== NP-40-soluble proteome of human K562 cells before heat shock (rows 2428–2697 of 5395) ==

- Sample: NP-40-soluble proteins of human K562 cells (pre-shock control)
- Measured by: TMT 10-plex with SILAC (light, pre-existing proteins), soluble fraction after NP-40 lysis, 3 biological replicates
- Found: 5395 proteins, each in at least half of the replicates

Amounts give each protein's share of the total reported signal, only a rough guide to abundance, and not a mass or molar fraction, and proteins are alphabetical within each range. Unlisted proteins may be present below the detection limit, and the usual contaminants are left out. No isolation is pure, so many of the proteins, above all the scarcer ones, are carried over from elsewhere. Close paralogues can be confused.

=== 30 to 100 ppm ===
gene	name	annotated_in
AARSD1	Alanyl-tRNA editing protein Aarsd1	cytoplasm
AASDHPPT	L-aminoadipate-semialdehyde dehydrogenase-phosphopantetheinyl transferase	cytoplasm and cytosol
ABCB6	ATP-binding cassette sub-family B member 6, mitochondrial	
ABHD11	sn-1-specific diacylglycerol lipase ABHD11	mitochondrion
ACP1	Low molecular weight phosphotyrosine protein phosphatase	cytoplasm
ACSF3	Malonate--CoA ligase ACSF3, mitochondrial	mitochondrion
ALKBH5	RNA demethylase ALKBH5	nucleus
ARFGAP3	ADP-ribosylation factor GTPase-activating protein 3	cytoplasm and Golgi
ARHGEF7	Rho guanine nucleotide exchange factor 7	cell junction and focal adhesion
ARMC1	Armadillo repeat-containing protein 1	
ARMC8	Armadillo repeat containing 8, isoform CRA_e	
ARPC3	Actin-related protein 2/3 complex subunit 3	cytoplasm and cytoskeleton
ARRB1	Beta-arrestin-1	cytoplasm and nucleus
ASAH1	Acid ceramidase	
ATP5F1E	ATP synthase F(1) complex subunit epsilon, mitochondrial	mitochondrion
ATP5J2	Protein ATP5J2-PTCD1	
ATP6V0A2	V-type proton ATPase subunit a	
ATP6V1D	V-type proton ATPase subunit D	membrane and cytoplasmic vesicle
BIRC2	Baculoviral IAP repeat-containing protein 2	
BRAT1	Integrator complex assembly factor BRAT1	nucleus and cytoplasm
BUD23	18S rRNA (guanine-N(7))-methyltransferase	nucleus and nucleoplasm
C16ORF62	UPF0505 protein C16orf62	
C4B_2	Complement C4-B	
CALB1	Calbindin	
CAMK2G	Calcium/calmodulin-dependent protein kinase type II subunit gamma	sarcoplasmic reticulum membrane
CAPN7	Calpain-7	nucleus
CCDC43	CCDC43 protein	
CCDC51	Mitochondrial potassium channel	mitochondrion
CCNA2	Cyclin-A2	nucleus and cytoplasm
CCNB2	G2/mitotic-specific cyclin-B2	
CDK7	Cyclin-dependent kinase 7	
CEP85	Centrosomal protein of 85 kDa	
CERS2	Ceramide synthase 2	
CHMP5	Charged multivesicular body protein 5	cytoplasm and cytosol
CHMP7	Charged multivesicular body protein 7	cytoplasm and nucleus
CIRBP	Cold-inducible RNA-binding protein	nucleus and nucleoplasm
CISD1	CDGSH iron-sulfur domain-containing protein 1	mitochondrion
CIZ1	Cip1-interacting zinc finger protein	
CKAP2	Cytoskeleton-associated protein 2	cytoplasm and cytoskeleton
CLPTM1	Putative lipid scramblase CLPTM1	membrane
CLTB	Clathrin light chain B	cytoplasmic vesicle membrane and membrane
COG5	Conserved oligomeric Golgi complex subunit 5	cytoplasm and cytosol
COMP	Cartilage oligomeric matrix protein	
COPS6	COP9 signalosome complex subunit 6	
CSTB	Cystatin-B	cytoplasm and nucleus
CT45A10	Cancer/testis antigen family 45 member A10	nucleus
CTCF	Transcriptional repressor CTCF	nucleus and nucleoplasm
CTNNBL1	Beta-catenin-like protein 1	
CTSA	Lysosomal protective protein	lysosome
CTU1	Cytoplasmic tRNA 2-thiolation protein 1	cytoplasm
DAXX	Death domain-associated protein 6	cytoplasm and nucleus
DCAF7	DDB1- and CUL4-associated factor 7	cytoplasm and nucleus
DDX49	Probable ATP-dependent RNA helicase DDX49	nucleus and nucleolus
DIAPH3	Protein diaphanous homolog 3	cytoplasm and nucleus
DNAAF10	Dynein axonemal assembly factor 10	dynein axonemal particle
DNAJA3	DnaJ homolog subfamily A member 3, mitochondrial	mitochondrion and cytoplasm
EHD2	EH domain-containing protein 2	cell membrane and membrane
EIF4G3	Eukaryotic translation initiation factor 4 gamma 3	
EMC7	ER membrane protein complex subunit 7	
EMC8	ER membrane protein complex subunit 8	endoplasmic reticulum
ENDOD1	Endonuclease domain-containing 1 protein	secreted
ENOPH1	Enolase-phosphatase E1	cytoplasm and nucleus
EPHX2	Bifunctional epoxide hydrolase 2	
ERI1	3'-5' exoribonuclease 1	cytoplasm and nucleus
ESS2	Splicing factor ESS-2 homolog	nucleus
ETFDH	Electron transfer flavoprotein-ubiquinone oxidoreductase, mitochondrial	mitochondrion
EXOSC1	Exosome complex component CSL4	
EXOSC2	Exosome complex component RRP4	cytoplasm and nucleus
EXOSC3	Exosome complex component RRP40	cytoplasm and nucleus
F8W031	DUF3456 domain-containing protein	
FADS1	Acyl-CoA (8-3)-desaturase	endoplasmic reticulum and mitochondrion
FAM136A	Protein FAM136A	
FAM21A	WASH complex subunit FAM21A	
FASTKD2	FAST kinase domain-containing protein 2, mitochondrial	mitochondrion
FIS1	Mitochondrial fission 1 protein	mitochondrion and peroxisome
FKBP9	Peptidyl-prolyl cis-trans isomerase FKBP9	endoplasmic reticulum
FOXRED1	FAD-dependent oxidoreductase domain-containing protein 1	mitochondrion
FRG1	Protein FRG1	nucleus and cajal body
GALM	Galactose mutarotase	cytoplasm
GBE1	1,4-alpha-glucan-branching enzyme	
GHDC	GH3 domain-containing protein	endoplasmic reticulum and nucleus
GMPR2	GMP reductase	
GNAI3	Guanine nucleotide-binding protein G(i) subunit alpha-3	cytoplasm and cell membrane
GNAS	Guanine nucleotide-binding protein G(s) subunit alpha isoforms short	cell membrane
GNS	N-acetylglucosamine-6-sulfatase	
GPATCH8	G patch domain-containing protein 8	
GRAP2	GRB2-related adapter protein 2	nucleus and cytoplasm
GTF2E2	Transcription initiation factor IIE subunit beta	nucleus
GTF2F1	General transcription factor IIF subunit 1	nucleus
GTF2H2	General transcription factor IIH subunit 2	nucleus
GUK1	Guanylate kinase	
GYG1	Glycogenin-1	cytoplasm and nucleus
H2BC11	Histone H2B type 1-J	nucleus and chromosome
H3BMM5	Vacuolar protein sorting-associated protein 33A	
HAX1	HCLS1-associated protein X-1	
hCG_2039566	Histone H2A	
HEATR5B	HEAT repeat-containing protein 5B	cytoplasm and perinuclear region
HIRA	Protein HIRA	nucleus and pml body
HLCS	Biotin--protein ligase	cytoplasm and mitochondrion
INPPL1	Phosphatidylinositol 3,4,5-trisphosphate 5-phosphatase 2	cytoplasm and cytosol
IVNS1ABP	Influenza virus NS1A-binding protein	cytoplasm and cytoskeleton
IWS1	Protein IWS1 homolog	nucleus
J3KMZ7	Integrator complex subunit 2	
KPNA1	Importin subunit alpha-5	cytoplasm and nucleus
KYAT3	Kynurenine--oxoglutarate transaminase 3	
LEMD3	Inner nuclear membrane protein Man1	nucleus
LENG8	Leukocyte receptor cluster member 8	
LRWD1	Leucine-rich repeat and WD repeat-containing protein 1	nucleus and chromosome
LSM2	U6 snRNA-associated Sm-like protein LSm2	nucleus
LZIC	Protein LZIC	
LZTR1	Leucine-zipper-like transcriptional regulator 1	endomembrane system and recycling endosome
MACO1	Macoilin	nucleus and cell projection
MAGEB1	Melanoma-associated antigen B1	
MAGT1	Magnesium transporter protein 1	
MALSU1	Mitochondrial assembly of ribosomal large subunit protein 1	mitochondrion
MAP4K4	Mitogen-activated protein kinase kinase kinase kinase 4	
MAPRE3	Microtubule-associated protein RP/EB family member 3	cytoplasm and cytoskeleton
MARK2	Serine/threonine-protein kinase MARK2	
MAZ	Myc-associated zinc finger protein	
MED14	Mediator of RNA polymerase II transcription subunit 14	nucleus
MED16	Mediator of RNA polymerase II transcription subunit 16	nucleus
MEPCE	7SK snRNA methylphosphate capping enzyme	nucleus
METTL14	N(6)-adenosine-methyltransferase non-catalytic subunit METTL14	nucleus
METTL3	N(6)-adenosine-methyltransferase catalytic subunit METTL3	nucleus and cytoplasm
MIER1	Mesoderm induction early response protein 1	nucleus and cytoplasm
MRM3	rRNA methyltransferase 3, mitochondrial	mitochondrion
MRPL22	39S ribosomal protein L22, mitochondrial	
MRPL3	39S ribosomal protein L3, mitochondrial	
MRPL38	Large ribosomal subunit protein mL38	mitochondrion
MRPS30	Large ribosomal subunit protein mL65	mitochondrion
MRTFB	Myocardin-related transcription factor B	nucleus
MSI2	RNA-binding protein Musashi homolog 2	
MYD88	Myeloid differentiation primary response protein MyD88	
NACC1	Nucleus accumbens-associated protein 1	nucleus and cytoplasm
NAPRT	Nicotinate phosphoribosyltransferase	cytoplasm and cytosol
NAT10	RNA cytidine acetyltransferase	nucleus and nucleolus
NCK2	Cytoplasmic protein NCK2	cytoplasm and endoplasmic reticulum
NDRG2	Protein NDRG2	cytoplasm and perinuclear region
NDUFA6	NADH dehydrogenase [ubiquinone] 1 alpha subcomplex subunit 6	
NDUFAF3	NADH dehydrogenase [ubiquinone] 1 alpha subcomplex assembly factor 3	nucleus and mitochondrion
NDUFB10	NADH dehydrogenase [ubiquinone] 1 beta subcomplex subunit 10	
NDUFB11	NADH dehydrogenase [ubiquinone] 1 beta subcomplex subunit 11, mitochondrial	mitochondrion
NDUFB5	NADH dehydrogenase [ubiquinone] 1 beta subcomplex subunit 5, mitochondrial	
NDUFB9	NADH dehydrogenase [ubiquinone] 1 beta subcomplex subunit 9	
NDUFC2	NADH dehydrogenase [ubiquinone] 1 subunit C2	mitochondrion
NECTIN2	Nectin-2	cell membrane
NEK7	Serine/threonine-protein kinase Nek7	nucleus and cytoplasm
NEK9	Serine/threonine-protein kinase Nek9	cytoplasm and nucleus
NFKB1	Nuclear factor NF-kappa-B p105 subunit	cytoplasm and nucleus
NFS1	Cysteine desulfurase	mitochondrion and cytoplasm
NMI	N-myc-interactor	cytoplasm and nucleus
NOA1	Nitric oxide-associated protein 1	mitochondrion
NOL8	Nucleolar protein 8	
NR2F2	COUP transcription factor 2	nucleus
NT5C2	Cytosolic purine 5'-nucleotidase	cytoplasm and cytosol
NUMB	Protein numb homolog	cell membrane and endosome membrane
NUSAP1	Nucleolar and spindle-associated protein 1	cytoplasm and nucleus
NXF1	Nuclear RNA export factor 1	nucleus and nucleoplasm
OTULIN	Ubiquitin thioesterase otulin	cytoplasm
PALS2	Protein PALS2	membrane
PATL1	Protein PAT1 homolog 1	cytoplasm and p-body
PCID2	PCI domain-containing protein 2	cytoplasm and nucleus
PDCD4	Programmed cell death protein 4	nucleus and cytoplasm
PDCD5	Programmed cell death protein 5	
PEF1	Peflin	cytoplasm and endoplasmic reticulum
PFDN2	Prefoldin subunit 2	nucleus and cytoplasm
PFDN6	Prefoldin subunit 6	
PGRMC2	Membrane-associated progesterone receptor component 2	membrane and nucleus
PHKA2	Phosphorylase b kinase regulatory subunit alpha, liver isoform	cell membrane
PIK3C3	Phosphatidylinositol 3-kinase	
PIN1	Peptidylprolyl isomerase	
PIP4K2A	Phosphatidylinositol 5-phosphate 4-kinase type-2 alpha	cell membrane and nucleus
PLD1	Phospholipase D1	cytoplasm and perinuclear region
PLXNA1	Plexin-A1	cell membrane
PMM2	Phosphomannomutase 2	cytoplasm
PNISR	Arginine/serine-rich protein PNISR	nucleus
POGZ	Pogo transposable element with ZNF domain	nucleus and chromosome
PPP1R8	Nuclear inhibitor of protein phosphatase 1	nucleus and cytoplasm
PPP4R3A	Serine/threonine-protein phosphatase 4 regulatory subunit 3A	cytoplasm and cytoskeleton
PQBP1	Polyglutamine-binding protein 1	nucleus and cytoplasmic granule
PRC1	Protein regulator of cytokinesis 1	nucleus and cytoplasm
PRPSAP1	Phosphoribosyl pyrophosphate synthase-associated protein 1	
PTGR2	Prostaglandin reductase 2	cytoplasm
PTK2	Focal adhesion kinase 1	cell junction and focal adhesion
QDPR	Dihydropteridine reductase	
RAB5A	Ras-related protein Rab-5A	cell membrane and early endosome membrane
RABGGTA	Geranylgeranyl transferase type-2 subunit alpha	
RALBP1	RalA-binding protein 1	cell membrane and cytoplasm
RBM3	RNA-binding protein 3	nucleus and cytoplasm
RBM45	RNA-binding protein 45	cytoplasm and nucleus
RCN2	Reticulocalbin-2	endoplasmic reticulum
RCOR3	REST corepressor 3	nucleus
REEP6	Receptor expression-enhancing protein 6	endoplasmic reticulum and cytoplasmic vesicle
RICTOR	Rapamycin-insensitive companion of mTOR	cell membrane and endoplasmic reticulum
RIPK1	Receptor-interacting serine/threonine-protein kinase 1	cytoplasm and cell membrane
RLIG1	RNA ligase 1	
RNF214	RING finger protein 214	
RNF5	E3 ubiquitin-protein ligase RNF5	cell membrane and mitochondrion
ROR2	Tyrosine-protein kinase transmembrane receptor ROR2	cell membrane
RPL30	Large ribosomal subunit protein eL30	cytoplasm
RPL31	Large ribosomal subunit protein eL31	cytoplasm
RPP30	Ribonuclease P protein subunit p30	nucleus and nucleolus
RPP40	Ribonuclease P protein subunit p40	nucleus and nucleolus
RPS15A	40S ribosomal protein S15a	
RPS26	Small ribosomal subunit protein eS26	cytoplasm and cytosol
RPTOR	Regulatory-associated protein of mTOR	lysosome and cytoplasm
RSRC1	Serine/Arginine-related protein 53	nucleus and cytoplasm
RSRC2	Arginine/serine-rich coiled-coil protein 2	
SCCPDH	Saccharopine dehydrogenase-like oxidoreductase	
SDE2	Splicing regulator SDE2	nucleus and cytoplasm
SEC11A	Signal peptidase complex catalytic subunit SEC11	
SEMA4C	Semaphorin-4C	postsynaptic density membrane and cytoplasmic vesicle
SEPT11	Septin-11	
SESN2	Sestrin-2	cytoplasm
SLC2A14	Solute carrier family 2, facilitated glucose transporter member 14	cell membrane
SMAD5	Mothers against decapentaplegic homolog 5	cytoplasm and nucleus
SMARCA2	SWI/SNF-related matrix-associated actin-dependent regulator of chromatin subfamily A member 2	nucleus
SMARCD1	SWI/SNF-related matrix-associated actin-dependent regulator of chromatin subfamily D member 1	nucleus
SMC6	Structural maintenance of chromosomes protein 6	nucleus and chromosome
SMG7	Protein SMG7	
SMG8	Nonsense-mediated mRNA decay factor SMG8	
SNRPD3	Small nuclear ribonucleoprotein Sm D3	cytoplasm and cytosol
SNX17	Sorting nexin-17	cytoplasm and early endosome
SNX27	Sorting nexin-27	early endosome membrane and cytoplasm
SP1	Transcription factor Sp1	nucleus and cytoplasm
SPECC1	Cytospin-B	nucleus and membrane
STAMBP	STAM-binding protein	nucleus and membrane
SUMO1	Small ubiquitin-related modifier 1	
SUPT4H1	Transcription elongation factor SPT4	nucleus
TAF15	TATA-binding protein-associated factor 2N	nucleus and cytoplasm
TBC1D4	TBC1 domain family member 4	cytoplasm
TBC1D5	TBC1 domain family member 5	endosome membrane and cytoplasmic vesicle
TERF2	Telomeric repeat-binding factor 2	nucleus and chromosome
TEX10	Testis-expressed protein 10	nucleus and nucleoplasm
TGFB1	Transforming growth factor beta-1 proprotein	secreted and extracellular space
THOC6	THO complex subunit 6	nucleus
THOC7	THO complex subunit 7	cytoplasm and nucleus
TIMM17B	Mitochondrial import inner membrane translocase subunit Tim17-B	mitochondrion
TIMMDC1	Complex I assembly factor TIMMDC1, mitochondrial	mitochondrion
TMA16	Translation machinery-associated protein 16	
TMED5	Transmembrane emp24 domain-containing protein 5	endoplasmic reticulum and Golgi
TMEM126A	Transmembrane protein 126A	
TMEM70	Transmembrane protein 70, mitochondrial	mitochondrion
TMOD1	Tropomodulin-1	cytoplasm and cytoskeleton
TNPO2	Transportin-2	cytoplasm and nucleus
TOR1AIP2	Torsin-1A-interacting protein 2	endoplasmic reticulum and nucleus
TRAPPC12	Trafficking protein particle complex subunit 12	endoplasmic reticulum and nucleus
TRIP4	Activating signal cointegrator 1	nucleus and cytoplasm
TSSC4	Protein TSSC4	
TUBB2A	Tubulin beta-2A chain	cytoplasm and cytoskeleton
UBE2E1	Ubiquitin-conjugating enzyme E2 E1	
UBE2E3	Ubiquitin-conjugating enzyme E2 E3	nucleus and cytoplasm
UBE2Q1	Ubiquitin-conjugating enzyme E2 Q1	nucleus and cell projection
UBE3C	Ubiquitin-protein ligase E3C	
UBE4A	Ubiquitin conjugation factor E4 A	cytoplasm
UBFD1	Ubiquitin domain-containing protein UBFD1	
UBL5	Ubiquitin-like protein 5	cytoplasm and nucleus
UBTF	Nucleolar transcription factor 1	
UIMC1	BRCA1-A complex subunit RAP80	nucleus
URB2	Unhealthy ribosome biogenesis protein 2 homolog	nucleus and nucleolus
VCPIP1	Deubiquitinating protein VCPIP1	nucleus and cytoplasm
VPS36	Vacuolar protein-sorting-associated protein 36	cytoplasm and endosome
VPS50	Syndetin	recycling endosome and membrane
WDR61	WD repeat-containing protein 61	
XPO6	Exportin-6	nucleus and cytoplasm
ZMYM3	Zinc finger MYM-type protein 3	
ZMYM4	Zinc finger MYM-type protein 4	
ZNF277	Zinc finger protein 277	nucleus
ZNF609	Zinc finger protein 609	
ZWILCH	Protein zwilch homolog	chromosome and centromere